Cwc15, Spliceosome-associated protein CWC15 homolog, Rattus norvegicus

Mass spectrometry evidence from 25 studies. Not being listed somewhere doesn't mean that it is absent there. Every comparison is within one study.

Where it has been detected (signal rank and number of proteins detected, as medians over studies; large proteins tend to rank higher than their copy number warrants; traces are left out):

• heart primordium — #1800 of 7200 (1 study)
• C6 cells — #800 of 1300 (1 study)
• INS-1 cells — #1600 of 5000 (1 study)
• INS-1 832/13 cells — #1300 of 3200 (1 study)
• primitive heart tube — #2000 of 7100 (1 study)
• atrial cardiomyocytes — #1600 of 4400 (1 study)
• cardiomyocytes — #1800 of 4000 (3 studies, 510 to 3600)
• cultured neuronal cells — #2600 of 6300 (1 study)
• neurointermediate lobe of pituitary — #2800 of 7000 (1 study)
• frontal cortex — #3000 of 6700 (1 study)
• medial prefrontal cortex — #2500 of 4500 (1 study)
• bone marrow mesenchymal stromal cells — #3500 of 7300 (1 study)
• kidney tubules — #3300 of 5900 (1 study)
• heart — #3400 of 6400 (3 studies, 1000 to 4100)
• testis — #2900 of 4200 (2 studies, 1800 to 3900)
• hippocampus — #3700 of 6800 (2 studies, 2800 to 4600)
• INS-1E cells — #4700 of 10000 (1 study)
• lung — #3500 of 5100 (1 study)
• right atrium — #4000 of 5700 (1 study)

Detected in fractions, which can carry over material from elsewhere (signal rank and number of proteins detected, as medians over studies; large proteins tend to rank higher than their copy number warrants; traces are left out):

• INS-1E cells, nucleus — #1900 of 9300 (1 study)

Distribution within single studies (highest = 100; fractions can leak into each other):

• fractions of INS-1E cells: nucleus 100, membranes 32, whole 20, cytoplasm 9

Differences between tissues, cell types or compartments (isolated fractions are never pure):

• femoral bone tissue of rats; defect callus with scaffold vs contralateral bone, diabetic rats, 21 days: 2.4× higher (n=4)
• Rattus norvegicus INS-1E cells; cytoplasm vs total lysate: 2.8× lower (n=3)
• Rattus norvegicus INS-1E cells; nucleus vs total lysate: 4.7× higher (n=3)

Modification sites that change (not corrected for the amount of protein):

• T47 phosphorylation (Q5BJP2): differentiated rat L6 myotubes; DNP vs untreated: 4.9× lower (n=4)
• T47 phosphorylation (Q5BJP2): differentiated rat L6 myotubes; aripiprazole vs untreated: 2.6× lower (n=4)